Title: Escherichia coli chaA, Sodium-potassium/proton antiporter ChaA

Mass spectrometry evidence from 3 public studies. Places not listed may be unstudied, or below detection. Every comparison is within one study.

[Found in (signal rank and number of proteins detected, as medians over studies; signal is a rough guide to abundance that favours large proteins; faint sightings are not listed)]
  biofilm [#1700 of 2500 (1 study)]

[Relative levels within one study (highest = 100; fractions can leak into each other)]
  fractions of cultured cells: membrane vesicles, gradient fraction 4 100, membrane vesicles, gradient fraction 3 87, membrane vesicles, gradient fraction 2 73, membrane vesicles, gradient fraction 5 72, down to membrane vesicles 20

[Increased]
  TMN vs water control [biofilms of Escherichia coli strain Ec223]: 3.6x (n=4)
  editing-deficient IleRS vs wild-type IleRS, both with clpB deletion and valine added [Escherichia coli K-12 cells]: 1.6x (n=4)
  editing-deficient IleRS vs wild-type IleRS, both with clpB deletion and norvaline added [Escherichia coli K-12 cells]: 1.8x (n=4)